## Protein content of untreated rat 3D liver microtissues (1 to 293 of 880)

Rat liver microtissues are spheroids of primary rat hepatocytes kept in 3D culture, which helps preserve liver functions such as drug metabolism. These untreated spheroids served as controls in a study of phenobarbital-driven enzyme induction.

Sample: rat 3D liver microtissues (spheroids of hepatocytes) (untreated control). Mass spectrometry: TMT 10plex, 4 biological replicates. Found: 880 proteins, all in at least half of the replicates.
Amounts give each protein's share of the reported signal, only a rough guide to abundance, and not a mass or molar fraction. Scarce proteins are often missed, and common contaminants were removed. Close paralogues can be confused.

1. Cps1 (Carbamoyl-phosphate synthase [ammonia], mitochondrial): 6%
2. Krt8 (Keratin, type II cytoskeletal 8): 4%
3. Krt18 (Keratin, type I cytoskeletal 18): 2.6%
4. Actb (Actin, cytoplasmic 1): 2.3%
5. Atp5f1a (ATP synthase subunit alpha): 1.7%
6. Myh9 (Myosin, heavy polypeptide 9, non-muscle): 1.6%
7. P4hb (Protein disulfide-isomerase): 1.4%
8. Gstm1 (Glutathione S-transferase Mu 1): 1.3%
9. Hspd1 (60 kDa heat shock protein, mitochondrial): 1.2%
10. Hspa5 (Endoplasmic reticulum chaperone BiP): 1.1%
11. Glud1 (Glutamate dehydrogenase 1, mitochondrial): 1.1%
12. LOC100360413 (Elongation factor 1-alpha): 1.1%
13. Fga (Fibrinogen alpha chain): 1%
14. Gapdh (Glyceraldehyde-3-phosphate dehydrogenase): 1%
15. Clu (Clusterin): 0.91%
16. Aldob (Fructose-bisphosphate aldolase B): 0.81%
17. Anxa2 (Annexin A2): 0.78%
18. Tf (Serotransferrin): 0.73%
19. Atp5f1b (ATP synthase subunit beta): 0.71%
20. Fn1 (Fibronectin): 0.68%
21. Aldh2 (Aldehyde dehydrogenase, mitochondrial): 0.65%
22. Eno1 (phosphopyruvate hydratase): 0.62%
23. Hsp90ab1 (Heat shock protein HSP 90-beta): 0.58%
24. Rps27a (Ubiquitin-ribosomal protein eS31 fusion protein): 0.57%
25. Hmgcs2 (Hydroxymethylglutaryl-CoA synthase, mitochondrial): 0.57%
26. Aldh6a1 (Aldehyde dehydrogenase family 6, subfamily A1, isoform CRA_b): 0.56%
27. Tuba1c (Tubulin alpha-1C chain): 0.56%
28. Tubb4b (Tubulin beta chain): 0.55%
29. Uox (Uricase): 0.54%
30. Ephx1 (Epoxide hydrolase 1): 0.51%
31. Prdx1l1 (Peroxiredoxin-1): 0.51%
32. Hspa9 (Stress-70 protein, mitochondrial): 0.51%
33. Gsta2 (Glutathione S-transferase alpha 2): 0.51%
34. Ldha (L-lactate dehydrogenase A chain): 0.5%
35. Hsp90b1 (Endoplasmin): 0.5%
36. Actn4 (Alpha-actinin-4): 0.49%
37. Acsl1 (Long-chain-fatty-acid--CoA ligase 1): 0.48%
38. Fgg (Fibrinogen gamma chain): 0.48%
39. Pdia3 (Protein disulfide-isomerase): 0.47%
40. Hspa8 (Heat shock cognate 71 kDa protein): 0.45%
41. Hist2h2aa3 (Histone H2A): 0.44%
42. Flna (Filamin A): 0.43%
43. Cat (Catalase): 0.43%
44. Mdh2 (Malate dehydrogenase, mitochondrial): 0.43%
45. Alb (Albumin): 0.43%
46. Ass1 (Argininosuccinate synthase): 0.42%
47. Got2 (Aspartate aminotransferase, mitochondrial): 0.4%
48. Ppia (Peptidyl-prolyl cis-trans isomerase): 0.39%
49. Vdac1 (Non-selective voltage-gated ion channel VDAC1): 0.36%
50. Ahnak (AHNAK nucleoprotein): 0.36%
51. Rrbp1 (Ribosome-binding protein 1): 0.36%
52. Aldh9a1 (4-trimethylaminobutyraldehyde dehydrogenase): 0.35%
53. Etfb (Electron transfer flavoprotein subunit beta): 0.35%
54. Ehhadh (Peroxisomal bifunctional enzyme): 0.34%
55. Acaa2 (3-ketoacyl-CoA thiolase, mitochondrial): 0.34%
56. Ppib (Peptidyl-prolyl cis-trans isomerase B): 0.34%
57. Hist1h2bo (Histone H2B): 0.33%
58. Aldh4a1 (Aldh4a1 protein): 0.33%
59. Pdia4 (Protein disulfide-isomerase A4): 0.33%
60. Eci1 (Enoyl-CoA delta isomerase 1, mitochondrial): 0.33%
61. Etfa (Electron transfer flavoprotein subunit alpha, mitochondrial): 0.32%
62. Aldh1l2 (10-formyltetrahydrofolate dehydrogenase): 0.32%
63. Ahcy (Adenosylhomocysteinase): 0.32%
64. Hspe1 (10 kDa heat shock protein, mitochondrial): 0.31%
65. Ywhag (14-3-3 protein gamma): 0.31%
66. Hp (Haptoglobin): 0.31%
67. Fgb (Fibrinogen beta chain): 0.3%
68. Otc (Ornithine transcarbamylase, mitochondrial): 0.3%
69. AABR07007121.1 (60S ribosomal protein L7a): 0.3%
70. Calr (Calreticulin): 0.29%
71. Comt (Catechol O-methyltransferase): 0.28%
72. LOC299282 (Serine protease inhibitor A3N): 0.28%
73. Slc25a5 (ADP/ATP translocase 2): 0.28%
74. Cfl1 (Cofilin-1): 0.28%
75. Acadl (Long-chain specific acyl-CoA dehydrogenase, mitochondrial): 0.28%
76. Vcp (Transitional endoplasmic reticulum ATPase): 0.28%
77. Hadha (Trifunctional enzyme subunit alpha, mitochondrial): 0.27%
78. Hadhb (Trifunctional enzyme subunit beta, mitochondrial): 0.27%
79. Itih4 (Inter alpha-trypsin inhibitor, heavy chain 4): 0.27%
80. Fabp1 (Fatty acid-binding protein, liver): 0.26%
81. Apoe (Apolipoprotein E): 0.25%
82. Hadh (Hydroxyacyl-coenzyme A dehydrogenase, mitochondrial): 0.25%
83. Mttp (Microsomal triglyceride transfer protein large subunit): 0.25%
84. Rdh7 (Retinol dehydrogenase 7): 0.25%
85. Flnb (Filamin B): 0.24%
86. Kif1b (6-phosphogluconate dehydrogenase, decarboxylating): 0.24%
87. Pc (Pyruvate carboxylase, mitochondrial): 0.24%
88. Tst (Thiosulfate sulfurtransferase): 0.24%
89. Phb1 (Prohibitin 1): 0.23%
90. Fasn (Fatty acid synthase): 0.23%
91. Adh1 (Alcohol dehydrogenase 1): 0.23%
92. Aldh3a2 (Fatty aldehyde dehydrogenase): 0.23%
93. A1m (Alpha-1-macroglobulin): 0.23%
94. Nme2 (Nucleoside diphosphate kinase B): 0.22%
95. Decr1 (2,4-dienoyl CoA reductase 1, mitochondrial, isoform CRA_a): 0.22%
96. C3 (Complement C3): 0.21%
97. Lmna (Lamin A, isoform CRA_b): 0.21%
98. LOC100365839 (40S ribosomal protein S3a): 0.21%
99. LOC498555 (Similar to 60S acidic ribosomal protein P2): 0.21%
100. Rpn1 (Dolichyl-diphosphooligosaccharide--protein glycosyltransferase subunit 1): 0.21%
101. H4c2 (Histone H4): 0.21%
102. Akr1d1 (Aldo-keto reductase family 1 member D1): 0.21%
103. Pgk1 (Phosphoglycerate kinase 1): 0.21%
104. Atp5po (ATP synthase peripheral stalk subunit OSCP, mitochondrial): 0.21%
105. Scp2 (Non-specific lipid-transfer protein): 0.21%
106. Rps4x (40S ribosomal protein S4): 0.2%
107. Phb2 (Prohibitin-2): 0.2%
108. Taldo1 (Transaldolase): 0.2%
109. Arf3 (ADP-ribosylation factor 3): 0.2%
110. Ftl1l5 (Ferritin): 0.2%
111. Acadvl (Very long-chain specific acyl-CoA dehydrogenase, mitochondrial): 0.2%
112. Gpd1 (Glycerol-3-phosphate dehydrogenase [NAD(+)], cytoplasmic): 0.2%
113. Hist1h1d (Histone cluster 1 H1 family member d): 0.2%
114. Arg1 (Arginase-1): 0.19%
115. Cyp2d10 (Cytochrome P450 2D10): 0.19%
116. Eif5a (Eukaryotic translation initiation factor 5A-1): 0.19%
117. Acat1 (Acetyl-CoA acetyltransferase, mitochondrial): 0.19%
118. Tpi1 (Triosephosphate isomerase): 0.19%
119. Rpl7 (60S ribosomal protein L7): 0.18%
120. Cth (Cystathionine gamma-lyase): 0.18%
121. Rpl4 (60S ribosomal protein L4): 0.18%
122. Atp5pb (ATP synthase peripheral stalk subunit b, mitochondrial): 0.18%
123. F1LQS3 (60S ribosomal protein L6): 0.18%
124. Ugt1a1 (UDP-glucuronosyltransferase 1A1): 0.18%
125. Akr1b8 (Aldo-keto reductase family 1, member B8): 0.18%
126. Gstm2 (Glutathione S-transferase Mu 2): 0.18%
127. Vcl (Vinculin): 0.18%
128. Tuba4a (Tubulin alpha-4A chain): 0.17%
129. Gm45713 (Predicted gene 45713): 0.17%
130. Anxa6 (Annexin A6): 0.17%
131. Ncl (Nucleolin): 0.17%
132. Tkt (Transketolase): 0.17%
133. Hsd17b4 (Hsd17b4 protein): 0.17%
134. Eef1g (Elongation factor 1-gamma): 0.17%
135. Hsp90aa1 (Heat shock protein HSP 90-alpha): 0.17%
136. Slc25a13 (Electrogenic aspartate/glutamate antiporter SLC25A13, mitochondrial): 0.17%
137. Dmgdh (Dimethylglycine dehydrogenase): 0.16%
138. Pygl (Glycogen phosphorylase, liver form): 0.16%
139. Echs1 (Enoyl-CoA hydratase, mitochondrial): 0.16%
140. Rplp0 (Large ribosomal subunit protein uL10): 0.16%
141. Aldh1a1 (Retinal dehydrogenase 1): 0.16%
142. Baat (Bile acid-CoA:amino acid N-acyltransferase): 0.16%
143. Fh (Fumarate hydratase, mitochondrial): 0.16%
144. Taf3 (ATP synthase F(1) complex subunit gamma, mitochondrial): 0.16%
145. Hist2h3c2 (Histone H3): 0.15%
146. Acadm (Acetyl-Coenzyme A dehydrogenase, medium chain): 0.15%
147. Rps2 (Small ribosomal subunit protein uS5): 0.15%
148. Rps9 (Small ribosomal subunit protein uS4): 0.15%
149. Pfn1 (Profilin-1): 0.15%
150. Chdh (Choline dehydrogenase, mitochondrial): 0.15%
151. Kng1 (Kininogen-1): 0.15%
152. Akr1c9 (3-alpha-hydroxysteroid dehydrogenase): 0.15%
153. Tpm3 (Tropomyosin alpha-3 chain): 0.15%
154. Tufm (Elongation factor Tu, mitochondrial): 0.15%
155. Atp5pd (ATP synthase peripheral stalk subunit d, mitochondrial): 0.14%
156. Tkfc (Triokinase/FMN cyclase): 0.14%
157. Acly (ATP-citrate synthase): 0.14%
158. Idh1 (Isocitrate dehydrogenase [NADP] cytoplasmic): 0.14%
159. Hnrnpk (Heterogeneous nuclear ribonucleoprotein K): 0.14%
160. Etfdh (Electron transfer flavoprotein-ubiquinone oxidoreductase, mitochondrial): 0.14%
161. Acsm1 (Acyl-coenzyme A synthetase ACSM2, mitochondrial): 0.14%
162. Cyp2c7 (Cytochrome P450 2C7): 0.14%
163. Rpl10a (Large ribosomal subunit protein uL1): 0.14%
164. Dnpep (Aspartyl aminopeptidase): 0.14%
165. Vdac2 (Non-selective voltage-gated ion channel VDAC2): 0.14%
166. Gc (Group specific component): 0.14%
167. Ivd (Isovaleryl-CoA dehydrogenase, mitochondrial): 0.13%
168. Cox4i1 (Cytochrome c oxidase subunit 4 isoform 1, mitochondrial): 0.13%
169. Vtn (Aa1018): 0.13%
170. Nnt (Nicotinamide nucleotide transhydrogenase): 0.13%
171. H1-4 (Histone H1.4): 0.13%
172. Txn (Thioredoxin): 0.13%
173. Rpn2 (Dolichyl-diphosphooligosaccharide--protein glycosyltransferase subunit 2): 0.13%
174. Bhmt (Betaine--homocysteine S-methyltransferase 1): 0.13%
175. Hpx (Hemopexin): 0.13%
176. Rps3 (Small ribosomal subunit protein uS3): 0.13%
177. Uqcrc1 (Cytochrome b-c1 complex subunit 1, mitochondrial): 0.13%
178. Canx (Calnexin): 0.13%
179. Vim (Vimentin): 0.12%
180. Anxa5 (Annexin A5): 0.12%
181. Slc25a3 (Phosphate carrier protein, mitochondrial): 0.12%
182. Eef2 (Elongation factor 2): 0.12%
183. Pecr (Peroxisomal trans-2-enoyl-CoA reductase): 0.12%
184. Atp5me (ATP synthase F(0) complex subunit e, mitochondrial): 0.12%
185. Tln1 (RCG55135, isoform CRA_b): 0.12%
186. Ddost (Dolichyl-diphosphooligosaccharide--protein glycosyltransferase 48 kDa subunit): 0.12%
187. Cyp2e1 (Cytochrome P450 2E1): 0.12%
188. Sardh (Sarcosine dehydrogenase, mitochondrial): 0.12%
189. Dld (Dihydrolipoyl dehydrogenase, mitochondrial): 0.12%
190. Ak2 (Adenylate kinase 2, mitochondrial): 0.12%
191. Hnrnpa2b1 (Heterogeneous nuclear ribonucleoproteins A2/B1): 0.12%
192. Dlst (Dihydrolipoamide S-succinyltransferase (E2 component of 2-oxo-glutarate complex), isoform CRA_a): 0.12%
193. Vat1 (Synaptic vesicle membrane protein VAT-1 homolog): 0.12%
194. Prdx6 (Peroxiredoxin-6): 0.12%
195. Asl (Argininosuccinate lyase): 0.11%
196. Cyb5r3 (NADH-cytochrome b5 reductase 3): 0.11%
197. Rpl14 (60S ribosomal protein L14): 0.11%
198. Acaa1b (3-ketoacyl-CoA thiolase B, peroxisomal): 0.11%
199. Rpl3 (Large ribosomal subunit protein uL3): 0.11%
200. Rab1a (RAB1A, member RAS oncogene family): 0.11%
201. Rpl23a (Large ribosomal subunit protein uL23): 0.11%
202. Aldh1l1 (Cytosolic 10-formyltetrahydrofolate dehydrogenase): 0.11%
203. Bcap31 (B-cell receptor-associated protein 31): 0.11%
204. Rpl8l1 (Large ribosomal subunit protein uL2): 0.11%
205. Eprs (Glutamyl-prolyl-tRNA synthetase): 0.11%
206. Acads (Acetyl-Coenzyme A dehydrogenase, short chain, isoform CRA_a): 0.11%
207. Sptbn1 (Spectrin beta chain): 0.11%
208. Aldh7a1 (Alpha-aminoadipic semialdehyde dehydrogenase): 0.11%
209. Eif4a1 (Eukaryotic translation initiation factor 4A1): 0.1%
210. Pon1 (Serum paraoxonase/arylesterase 1): 0.1%
211. Bdh1 (3-hydroxybutyrate dehydrogenase, type 1, isoform CRA_a): 0.1%
212. Stt3a (STT3A, catalytic subunit of the oligosaccharyltransferase complex): 0.1%
213. Gstk1 (Glutathione S-transferase kappa 1): 0.1%
214. Rpl10 (Large ribosomal subunit protein uL16): 0.1%
215. Acss3 (Acyl-CoA synthetase short-chain family member 3, mitochondrial): 0.1%
216. Rida (2-iminobutanoate/2-iminopropanoate deaminase): 0.1%
217. Ugt2b (UDP-glucuronosyltransferase): 0.1%
218. Lrrc59 (Leucine-rich repeat-containing protein 59): 0.1%
219. Rack1 (Small ribosomal subunit protein RACK1): 0.1%
220. Cct8 (Chaperonin subunit 8 (Theta) (Predicted), isoform CRA_a): 0.1%
221. Hoga1 (4-hydroxy-2-oxoglutarate aldolase 1): 0.1%
222. Tagln2 (Transgelin-2): 0.099%
223. Sod1 (Superoxide dismutase [Cu-Zn]): 0.099%
224. Slc25a20 (Mitochondrial carnitine/acylcarnitine carrier protein): 0.099%
225. Ogdh (2-oxoglutarate dehydrogenase complex component E1): 0.099%
226. Hsd11b1 (11-beta-hydroxysteroid dehydrogenase 1): 0.098%
227. Hspa4 (Heat shock 70 kDa protein 4): 0.098%
228. Por (NADPH--cytochrome P450 reductase): 0.097%
229. St13 (Hsc70-interacting protein): 0.097%
230. Ran (GTP-binding nuclear protein Ran): 0.096%
231. Uqcrfs1 (Cytochrome b-c1 complex subunit Rieske, mitochondrial): 0.096%
232. Apoa1 (Apolipoprotein A-I): 0.096%
233. Cyp2c70 (Cytochrome P450 2C70): 0.096%
234. Ugdh (UDP-glucose 6-dehydrogenase): 0.096%
235. Pdia6 (Protein disulfide-isomerase A6): 0.095%
236. Ssr3 (Translocon-associated protein subunit gamma): 0.092%
237. Kng2 (Kininogen 1): 0.092%
238. Suclg1 (Succinate--CoA ligase): 0.091%
239. Gsta1 (Glutathione S-transferase): 0.091%
240. Arhgdia (Rho GDP-dissociation inhibitor 1): 0.091%
241. Sord (Sorbitol dehydrogenase): 0.09%
242. Lasp1 (LIM and SH3 domain protein 1): 0.09%
243. Aldh8a1 (Aldehyde dehydrogenase 8 family, member A1): 0.09%
244. Rps11 (Small ribosomal subunit protein uS17): 0.09%
245. Cs (Citrate synthase): 0.09%
246. Wdr1 (WD repeat-containing protein 1): 0.089%
247. Hnrnpu (Heterogeneous nuclear ribonucleoprotein U): 0.089%
248. Rpsa (Small ribosomal subunit protein uS2): 0.089%
249. Anxa3 (Annexin A3): 0.089%
250. Prdx5 (Peroxiredoxin 5, isoform CRA_c): 0.088%
251. Cfb (Complement factor B): 0.087%
252. Suclg2 (Succinate--CoA ligase): 0.087%
253. Khk (Ketohexokinase): 0.087%
254. Hnrnpm (Heterogeneous nuclear ribonucleoprotein M): 0.086%
255. Vwa5a (von Willebrand factor A domain-containing protein 5A): 0.086%
256. Sod2 (Superoxide dismutase [Mn], mitochondrial): 0.086%
257. Cltc (Clathrin heavy chain): 0.085%
258. Tgm2 (Protein-glutamine gamma-glutamyltransferase 2): 0.085%
259. Sptan1 (Spectrin alpha chain, non-erythrocytic 1): 0.085%
260. Anxa4 (Annexin): 0.085%
261. Ugt2b15 (UDP-glucuronosyltransferase): 0.085%
262. Npm1 (Nucleophosmin): 0.085%
263. Psme1 (Proteasome (Prosome, macropain) activator subunit 1): 0.084%
264. Hsd17b13 (17-beta-hydroxysteroid dehydrogenase 13): 0.084%
265. D3ZHU9 (Uncharacterized protein): 0.084%
266. Rps7 (40S ribosomal protein S7): 0.084%
267. Gdi2 (Rab GDP dissociation inhibitor beta): 0.083%
268. Pdhb (Pyruvate dehydrogenase E1 component subunit beta, mitochondrial): 0.083%
269. Msn (Moesin): 0.082%
270. Marc2 (Mitochondrial amidoxime reducing component 2): 0.082%
271. Cyp2c6 (Cytochrome P450 2C6): 0.082%
272. Ppif (Peptidyl-prolyl cis-trans isomerase F, mitochondrial): 0.082%
273. Acot2 (Acyl-coenzyme A thioesterase 2, mitochondrial): 0.082%
274. Rps6 (Small ribosomal subunit protein eS6): 0.082%
275. Hint1 (Adenosine 5'-monophosphoramidase HINT1): 0.081%
276. Tcp1 (T-complex protein 1 subunit alpha): 0.081%
277. Hdlbp (High density lipoprotein binding protein (Vigilin)): 0.081%
278. Maoa (Amine oxidase): 0.079%
279. Lap3 (Cytosol aminopeptidase): 0.079%
280. Aars1 (Alanine--tRNA ligase, cytoplasmic): 0.078%
281. Aco2 (Aconitate hydratase, mitochondrial): 0.076%
282. RGD1562415 (40S ribosomal protein S26): 0.076%
283. Hsd17b10 (3-hydroxyacyl-CoA dehydrogenase type-2): 0.076%
284. Rpl26 (60S ribosomal protein L26): 0.075%
285. Cycsl2 (Cytochrome c, somatic like 2): 0.075%
286. Rpl5 (Large ribosomal subunit protein uL18): 0.075%
287. Nit2 (Omega-amidase NIT2): 0.075%
288. Akr1a1 (Aldo-keto reductase family 1 member A1): 0.075%
289. Trap1 (Heat shock protein 75 kDa, mitochondrial): 0.074%
290. Arf4 (ADP-ribosylation factor 4): 0.074%
291. Uqcrc2 (Cytochrome b-c1 complex subunit 2, mitochondrial): 0.074%
292. D3ZX87 (Uncharacterized protein): 0.074%
293. Ambp (Protein AMBP): 0.073%

Carbamoyl-phosphate synthase leads the list, and argininosuccinate synthase, mitochondrial HMG-CoA synthase and uricase are also prominent, all hallmark liver enzymes of the urea cycle, ketogenesis and purine breakdown. Fibrinogen chains, transferrin, albumin and clusterin are plasma proteins that hepatocytes themselves make and secrete, so their presence fits the cell type.